# PC P-37:1

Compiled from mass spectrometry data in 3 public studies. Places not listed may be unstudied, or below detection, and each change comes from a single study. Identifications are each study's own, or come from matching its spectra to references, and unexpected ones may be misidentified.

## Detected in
  blood plasma (Homo sapiens)	1 study
  frontal cortex (Homo sapiens)	1 study
  kidney (Mus musculus)	1 study

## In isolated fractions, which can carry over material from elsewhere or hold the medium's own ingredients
  frontal cortex, extracellular vesicles (Homo sapiens)	1 study